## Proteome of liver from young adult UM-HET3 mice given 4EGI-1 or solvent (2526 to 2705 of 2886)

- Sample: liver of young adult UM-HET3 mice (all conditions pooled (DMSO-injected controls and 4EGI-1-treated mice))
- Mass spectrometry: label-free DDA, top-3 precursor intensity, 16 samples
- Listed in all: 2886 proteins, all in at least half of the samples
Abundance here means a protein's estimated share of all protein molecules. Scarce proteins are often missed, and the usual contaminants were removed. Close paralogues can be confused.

| Rank | Gene name | Accession | Protein | Share (ppm) |
| --- | --- | --- | --- | --- |
| 2526 | Ranbp10 | Q6VN19 | Ran-binding protein 10 | 16 |
| 2527 | Yme1l1 | O88967 | ATP-dependent zinc metalloprotease YME1L1 | 16 |
| 2528 | Tomm34 | Q9CYG7 | Mitochondrial import receptor subunit TOM34 | 16 |
| 2529 | Alas1 | Q8VC19 | 5-aminolevulinate synthase, non-specific, mitochondrial | 16 |
| 2530 | Abcd1 | P48410 | ATP-binding cassette sub-family D member 1 | 16 |
| 2531 | Miga2 | Q8BK03 | Mitoguardin 2 | 16 |
| 2532 | Sod3 | O09164 | Extracellular superoxide dismutase [Cu-Zn] | 16 |
| 2533 | Fkbp5 | Q64378 | Peptidyl-prolyl cis-trans isomerase FKBP5 | 16 |
| 2534 | Kng2 | Q6S9I3 | HMW kininogen-II | 16 |
| 2535 | Ap2s1 | P62743 | AP-2 complex subunit sigma | 15 |
| 2536 | Rwdd1 | Q9CQK7 | RWD domain-containing protein 1 | 15 |
| 2537 | Ddx21 | Q9JIK5 | Nucleolar RNA helicase 2 | 15 |
| 2538 | Creld1 | Q91XD7 | Protein disulfide isomerase Creld1 | 15 |
| 2539 | Zfr | O88532 | Zinc finger RNA-binding protein | 15 |
| 2540 | Ranbp3 | Q9CT10 | Ran-binding protein 3 | 15 |
| 2541 | Galns | Q571E4 | N-acetylgalactosamine-6-sulfatase | 15 |
| 2542 | Lyn | P25911 | Tyrosine-protein kinase Lyn | 15 |
| 2543 | Nars2 | Q8BGV0 | Asparaginyl-tRNA synthetase | 15 |
| 2544 | C8b | Q8BH35 | Complement component C8 beta chain | 15 |
| 2545 | Mrpl37 | Q921S7 | Large ribosomal subunit protein mL37 | 15 |
| 2546 | Fn3k | Q9ER35 | Fructosamine-3-kinase | 15 |
| 2547 | Sdc4 | O35988 | Syndecan-4 | 15 |
| 2548 | Oxr1 | Q4KMM3 | Oxidation resistance protein 1 | 15 |
| 2549 | Brcc3 | P46737 | Lys-63-specific deubiquitinase BRCC36 | 15 |
| 2550 | Bola3 | Q8CEI1 | BolA-like protein 3 | 15 |
| 2551 | Eps15l1 | Q60902 | Epidermal growth factor receptor substrate 15-like 1 | 15 |
| 2552 | Fubp3 | Q3TIX6 | Far upstream element (FUSE) binding protein 3 | 15 |
| 2553 | Mpp1 | P70290 | 55 kDa erythrocyte membrane protein | 15 |
| 2554 | Sdr42e1 | Q9D665 | Short-chain dehydrogenase/reductase family 42E member 1 | 15 |
| 2555 | Setd3 | Q91WC0 | Actin-histidine N-methyltransferase | 15 |
| 2556 | Larp4b | Q6A0A2 | La-related protein 4B | 15 |
| 2557 | Tpr | F6ZDS4 | Nucleoprotein TPR | 15 |
| 2558 | Fbxo6 | Q9QZN4 | F-box only protein 6 | 15 |
| 2559 | Myh10 | Q61879 | Myosin-10 | 14 |
| 2560 | Adpgk | Q8VDL4 | ADP-dependent glucokinase | 14 |
| 2561 | Etnk2 | A7MCT6 | Ethanolamine kinase 2 | 14 |
| 2562 | Lyz2 | P08905 | Lysozyme C-2 | 14 |
| 2563 | Golgb1 | E9PVZ8 | Golgin B1 | 14 |
| 2564 | Dhx36 | Q8VHK9 | ATP-dependent DNA/RNA helicase DHX36 | 14 |
| 2565 | Slc25a4 | P48962 | ADP/ATP translocase 1 | 14 |
| 2566 | Pi4ka | E9Q3L2 | Phosphatidylinositol 4-kinase alpha | 14 |
| 2567 | Afm | O89020 | Afamin | 14 |
| 2568 | Ppp4r2 | Q0VGB7 | Serine/threonine-protein phosphatase 4 regulatory subunit 2 | 14 |
| 2569 | Tap2 | P36371 | Antigen peptide transporter 2 | 14 |
| 2570 | Pcmtd1 | P59913 | Protein-L-isoaspartate O-methyltransferase domain-containing protein 1 | 14 |
| 2571 | Serpind1 | P49182 | Heparin cofactor 2 | 14 |
| 2572 | Kank2 | Q8BX02 | KN motif and ankyrin repeat domain-containing protein 2 | 14 |
| 2573 | Amdhd2 | Q8JZV7 | N-acetylglucosamine-6-phosphate deacetylase | 14 |
| 2574 | Elac2 | Q80Y81 | Zinc phosphodiesterase ELAC protein 2 | 14 |
| 2575 | Kctd12 | Q6WVG3 | BTB/POZ domain-containing protein KCTD12 | 14 |
| 2576 | Stxbp3 | Q60770 | Syntaxin-binding protein 3 | 13 |
| 2577 | Cars2 | Q8BYM8 | Probable cysteine--tRNA ligase, mitochondrial | 13 |
| 2578 | Myo6 | Q64331 | Unconventional myosin-VI | 13 |
| 2579 | Myh11 | O08638 | Myosin-11 | 13 |
| 2580 | Celf1 | P28659 | CUGBP Elav-like family member 1 | 13 |
| 2581 | Nudt5 | Q9JKX6 | ADP-sugar pyrophosphatase | 13 |
| 2582 | Nup50 | Q9JIH2 | Nuclear pore complex protein Nup50 | 13 |
| 2583 | Fxr2 | Q9WVR4 | RNA-binding protein FXR2 | 13 |
| 2584 | Ccar2 | Q8VDP4 | Cell cycle and apoptosis regulator protein 2 | 13 |
| 2585 | Dap3 | Q9ER88 | Small ribosomal subunit protein mS29 | 13 |
| 2586 | Ctrl | Q9ER05 | Chymopasin | 13 |
| 2587 | Glyr1 | Q922P9 | Cytokine-like nuclear factor N-PAC | 13 |
| 2588 | Chac2 | Q9CQG1 | Putative glutathione-specific gamma-glutamylcyclotransferase 2 | 13 |
| 2589 | Ilf3 | Q9Z1X4 | Interleukin enhancer-binding factor 3 | 13 |
| 2590 | Slc25a25 | A2ASZ8 | Mitochondrial adenyl nucleotide antiporter SLC25A25 | 13 |
| 2591 | Dnajc8 | Q6NZB0 | DnaJ homolog subfamily C member 8 | 13 |
| 2592 | Sult3a2 | G5E904 | Sulfotransferase | 13 |
| 2593 | Proz | Q9CQW3 | Vitamin K-dependent protein Z | 13 |
| 2594 | Cyp4f15 | Q99N18 | Cytochrome P450 CYP4F15 | 13 |
| 2595 | Naa15 | Q80UM3 | N-alpha-acetyltransferase 15, NatA auxiliary subunit | 13 |
| 2596 | Arfgef2 | A2A5R2 | Brefeldin A-inhibited guanine nucleotide-exchange protein 2 | 12 |
| 2597 | Mecp2 | Q9Z2D6 | Methyl-CpG-binding protein 2 | 12 |
| 2598 | Klc4 | Q9DBS5 | Kinesin light chain 4 | 12 |
| 2599 | Smarcc2 | Q6PDG5 | SWI/SNF complex subunit SMARCC2 | 12 |
| 2600 | Pawr | Q925B0 | PRKC apoptosis WT1 regulator protein | 12 |
| 2601 | Mta2 | Q9R190 | Metastasis-associated protein MTA2 | 12 |
| 2602 | Shtn1 | Q8K2Q9 | Shootin-1 | 12 |
| 2603 | Mrpl14 | Q9D1I6 | Large ribosomal subunit protein uL14m | 12 |
| 2604 | Zc3hav1 | Q3UPF5 | Zinc finger CCCH-type antiviral protein 1 | 12 |
| 2605 | Ubxn6 | Q99PL6 | UBX domain-containing protein 6 | 12 |
| 2606 | Pex12 | Q8VC48 | Peroxisome assembly protein 12 | 12 |
| 2607 | Cmpk2 | Q3U5Q7 | UMP-CMP kinase 2, mitochondrial | 12 |
| 2608 | Cirbp | P60824 | Cold-inducible RNA-binding protein | 12 |
| 2609 | Htatsf1 | Q8BGC0 | 17S U2 SnRNP complex component HTATSF1 | 12 |
| 2610 | Ecm1 | Q61508 | Extracellular matrix protein 1 | 12 |
| 2611 | Drg2 | Q9QXB9 | Developmentally-regulated GTP-binding protein 2 | 12 |
| 2612 | Cdc42bpb | Q7TT50 | Serine/threonine-protein kinase MRCK beta | 12 |
| 2613 | Tapbpl | Q8VD31 | Tapasin-related protein | 12 |
| 2614 | Itpr1 | P11881 | Inositol 1,4,5-trisphosphate-gated calcium channel ITPR1 | 12 |
| 2615 | Pam16 | Q9CQV1 | Mitochondrial import inner membrane translocase subunit TIM16 | 12 |
| 2616 | Stom | P54116 | Stomatin | 12 |
| 2617 | Kif1c | O35071 | Kinesin-like protein KIF1C | 12 |
| 2618 | Prrc2c | Q3TLH4 | Protein PRRC2C | 11 |
| 2619 | Papss1 | Q60967 | Bifunctional 3'-phosphoadenosine 5'-phosphosulfate synthase 1 | 11 |
| 2620 | Nop2 | Q922K7 | 28S rRNA (cytosine-C(5))-methyltransferase | 11 |
| 2621 | Septin10 | Q8C650 | Septin-10 | 11 |
| 2622 | Luc7l2 | Q7TNC4 | Putative RNA-binding protein Luc7-like 2 | 11 |
| 2623 | Kank1 | E9Q238 | KN motif and ankyrin repeat domains 1 | 11 |
| 2624 | Serpina3m | Q03734 | Serine protease inhibitor A3M | 11 |
| 2625 | Chd4 | Q6PDQ2 | Chromodomain-helicase-DNA-binding protein 4 | 11 |
| 2626 | Os9 | Q8K2C7 | Protein OS-9 | 11 |
| 2627 | Ubfd1 | Q78JW9 | Ubiquitin domain-containing protein UBFD1 | 11 |
| 2628 | Habp4 | Q9JKS5 | Intracellular hyaluronan-binding protein 4 | 11 |
| 2629 | Wdr91 | Q7TMQ7 | WD repeat-containing protein 91 | 11 |
| 2630 | Capg | P24452 | Macrophage-capping protein | 11 |
| 2631 | Abcg2 | Q7TMS5 | Broad substrate specificity ATP-binding cassette transporter ABCG2 | 11 |
| 2632 | Myo1d | Q5SYD0 | Unconventional myosin-Id | 11 |
| 2633 | Zng1 | Q8VEH6 | Zinc-regulated GTPase metalloprotein activator 1 | 10 |
| 2634 | Mrps17 | Q9CQE3 | Small ribosomal subunit protein uS17m | 10 |
| 2635 | Sts | P50427 | Steryl-sulfatase | 10 |
| 2636 | Fbxo22 | Q78JE5 | F-box only protein 22 | 10 |
| 2637 | Cox15 | Q8BJ03 | Heme A synthase COX15 | 10 |
| 2638 | Mtif3 | Q9CZD5 | Translation initiation factor IF-3, mitochondrial | 10 |
| 2639 | Pigs | Q6PD26 | GPI-anchor transamidase component PIGS | 10 |
| 2640 | Kcmf1 | Q80UY2 | E3 ubiquitin-protein ligase KCMF1 | 10 |
| 2641 | Ppm1k | Q8BXN7 | Protein phosphatase Mn(2+)-dependent 1K | 10 |
| 2642 | U2surp | Q6NV83 | U2 snRNP-associated SURP motif-containing protein | 10 |
| 2643 | Scyl1 | Q9EQC5 | N-terminal kinase-like protein | 10 |
| 2644 | Deptor | Q570Y9 | DEP domain-containing mTOR-interacting protein | 10 |
| 2645 | Dync1li2 | Q6PDL0 | Cytoplasmic dynein 1 light intermediate chain 2 | 10 |
| 2646 | Slco1a4 | Q9EP96 | Solute carrier organic anion transporter family member 1A4 | 10 |
| 2647 | Rai14 | Q9EP71 | Ankycorbin | 10 |
| 2648 | Stat5b | P42232 | Signal transducer and activator of transcription 5B | 10 |
| 2649 | Xrcc5 | P27641 | X-ray repair cross-complementing protein 5 | 9.9 |
| 2650 | Zc3h4 | Q6ZPZ3 | Zinc finger CCCH domain-containing protein 4 | 9.8 |
| 2651 | Itpr2 | Q9Z329 | Inositol 1,4,5-trisphosphate-gated calcium channel ITPR2 | 9.8 |
| 2652 | Fkbp15 | Q6P9Q6 | FK506-binding protein 15 | 9.7 |
| 2653 | Rap2c | Q8BU31 | Ras-related protein Rap-2c | 9.6 |
| 2654 | Mrps9 | Q9D7N3 | Small ribosomal subunit protein uS9m | 9.6 |
| 2655 | Epb41l5 | Q8BGS1 | Band 4.1-like protein 5 | 9.6 |
| 2656 | Ccar1 | Q8CH18 | Cell division cycle and apoptosis regulator protein 1 | 9.5 |
| 2657 | Sgk2 | Q9QZS5 | Serine/threonine-protein kinase Sgk2 | 9.5 |
| 2658 | Vamp7 | P70280 | Vesicle-associated membrane protein 7 | 9.5 |
| 2659 | Numa1 | E9Q7G0 | Nuclear mitotic apparatus protein 1 | 9.4 |
| 2660 | Cd5l | Q9QWK4 | CD5 antigen-like | 9.3 |
| 2661 | Casp7 | P97864 | Caspase-7 | 9.2 |
| 2662 | Acsl4 | Q9QUJ7 | Long-chain-fatty-acid--CoA ligase 4 | 9.2 |
| 2663 | Pml | Q60953 | Protein PML | 9.1 |
| 2664 | Dynlt3 | P56387 | Dynein light chain Tctex-type 3 | 9.1 |
| 2665 | Hspa4l | P48722 | Heat shock 70 kDa protein 4L | 9 |
| 2666 | Prpsap2 | Q8R574 | Phosphoribosyl pyrophosphate synthase-associated protein 2 | 8.9 |
| 2667 | Pgghg | Q8BP56 | Protein-glucosylgalactosylhydroxylysine glucosidase | 8.9 |
| 2668 | Psmg1 | Q9JK23 | Proteasome assembly chaperone 1 | 8.8 |
| 2669 | Slc25a46 | Q9CQS4 | Mitochondrial outer membrane protein SLC25A46 | 8.8 |
| 2670 | Ppip5k2 | Q6ZQB6 | Inositol hexakisphosphate and diphosphoinositol-pentakisphosphate kinase 2 | 8.7 |
| 2671 | Ehd4 | Q9EQP2 | EH domain-containing protein 4 | 8.7 |
| 2672 | Trappc3 | O55013 | Trafficking protein particle complex subunit 3 | 8.7 |
| 2673 | Xrcc6 | P23475 | X-ray repair cross-complementing protein 6 | 8.6 |
| 2674 | Glb1 | P23780 | Beta-galactosidase | 8.6 |
| 2675 | Mrpl32 | Q9DCI9 | Large ribosomal subunit protein bL32m | 8.5 |
| 2676 | Arpc5l | Q9D898 | Actin-related protein 2/3 complex subunit 5-like protein | 8.5 |
| 2677 | Prpf6 | Q91YR7 | Pre-mRNA-processing factor 6 | 8.4 |
| 2678 | Anxa3 | O35639 | Annexin A3 | 8.4 |
| 2679 | Mylk | Q6PDN3 | Myosin light chain kinase, smooth muscle | 8.3 |
| 2680 | Gopc | Q8BH60 | Golgi-associated PDZ and coiled-coil motif-containing protein | 8.2 |
| 2681 | Nectin1 | Q9JKF6 | Nectin-1 | 8.2 |
| 2682 | Vcpip1 | Q8CDG3 | Deubiquitinating protein VCPIP1 | 8.2 |
| 2683 | Helz2 | E9QAM5 | 3'-5' exoribonuclease HELZ2 | 8.1 |
| 2684 | Abhd15 | Q5F2F2 | Protein ABHD15 | 8.1 |
| 2685 | Ap1s1 | P61967 | AP-1 complex subunit sigma-1A | 8 |
| 2686 | Ranbp2 | Q9ERU9 | E3 SUMO-protein ligase RanBP2 | 8 |
| 2687 | Atp6v0a1 | Q9Z1G4 | V-type proton ATPase 116 kDa subunit a 1 | 8 |
| 2688 | Cyp2c69 | E9PXC3 | Cytochrome P450, family 2, subfamily c, polypeptide 69 | 7.9 |
| 2689 | Atxn10 | P28658 | Ataxin-10 | 7.8 |
| 2690 | Usp19 | Q3UJD6 | Ubiquitin carboxyl-terminal hydrolase 19 | 7.8 |
| 2691 | Dctn1 | O08788 | Dynactin subunit 1 | 7.8 |
| 2692 | Tor1b | Q9ER41 | Torsin-1B | 7.8 |
| 2693 | Klkb1 | P26262 | Plasma kallikrein | 7.8 |
| 2694 | Atp6v1c1 | Q9Z1G3 | V-type proton ATPase subunit C 1 | 7.7 |
| 2695 | Bdh2 | Q8JZV9 | Dehydrogenase/reductase SDR family member 6 | 7.5 |
| 2696 | Ipo4 | Q8VI75 | Importin-4 | 7.5 |
| 2697 | Errfi1 | Q99JZ7 | ERBB receptor feedback inhibitor 1 | 7.5 |
| 2698 | RTRAF | Q9CQE8 | RNA transcription, translation and transport factor protein | 7.4 |
| 2699 | Ptpn23 | Q6PB44 | Tyrosine-protein phosphatase non-receptor type 23 | 7.4 |
| 2700 | Ptpmt1 | Q66GT5 | Phosphatidylglycerophosphatase and protein-tyrosine phosphatase 1 | 7.4 |
| 2701 | Ube3a | O08759 | Ubiquitin-protein ligase E3A | 7.3 |
| 2702 | Sirt4 | Q8R216 | NAD-dependent protein lipoamidase sirtuin-4, mitochondrial | 7.3 |
| 2703 | Snap29 | Q9ERB0 | Synaptosomal-associated protein 29 | 7.3 |
| 2704 | Srrm1 | Q52KI8 | Serine/arginine repetitive matrix protein 1 | 7.3 |
| 2705 | Ptgs1 | P22437 | Prostaglandin G/H synthase 1 | 7.2 |